## LPE P-20:0

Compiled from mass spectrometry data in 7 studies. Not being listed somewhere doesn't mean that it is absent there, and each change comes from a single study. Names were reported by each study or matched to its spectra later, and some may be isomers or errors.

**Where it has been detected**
blood plasma (Homo sapiens) [2 studies]
blood plasma (Mus musculus) [2 studies]
17CM98 cells (Canis lupus familiaris) [1 study]
Abram cells (Canis lupus familiaris) [1 study]
Angus cells (Canis lupus familiaris) [1 study]
Bliley cells (Canis lupus familiaris) [1 study]
C2 cells (Canis lupus familiaris) [1 study]
CML10C2 cells (Canis lupus familiaris) [1 study]
CML6M cells (Canis lupus familiaris) [1 study]
CMT12 cells (Canis lupus familiaris) [1 study]
CMT27 cells (Canis lupus familiaris) [1 study]
CTAC cells (Canis lupus familiaris) [1 study]
Cindy-HSA cells (Canis lupus familiaris) [1 study]
D17 cells (Canis lupus familiaris) [1 study]
DH82 cells (Canis lupus familiaris) [1 study]
Den-HSA cells (Canis lupus familiaris) [1 study]
Gracie cells (Canis lupus familiaris) [1 study]
HMPOS cells (Canis lupus familiaris) [1 study]
Jones cells (Canis lupus familiaris) [1 study]
Kinsey cells (Canis lupus familiaris) [1 study]
McKinley cells (Canis lupus familiaris) [1 study]
Moresco cells (Canis lupus familiaris) [1 study]
Nike cells (Canis lupus familiaris) [1 study]
OS24 cells (Canis lupus familiaris) [1 study]
OSA8 cells (Canis lupus familiaris) [1 study]
PARKS cells (Canis lupus familiaris) [1 study]
SB cells (Canis lupus familiaris) [1 study]
STSA-1 cells (Canis lupus familiaris) [1 study]
Tyler1 cells (Canis lupus familiaris) [1 study]
Tyler2 cells (Canis lupus familiaris) [1 study]
Yamane cells (Canis lupus familiaris) [1 study]
HT-1080 cells (Homo sapiens) [1 study]
heart (Mus musculus) [1 study]

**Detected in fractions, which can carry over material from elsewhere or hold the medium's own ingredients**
kidney cortex, mitochondria (Rattus norvegicus) [1 study]

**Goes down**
caPI3K transgene (homozygous) vs non-transgenic, females — ventricles of approximately 20-week-old female FVB/N mice — 1.9-fold (n=12)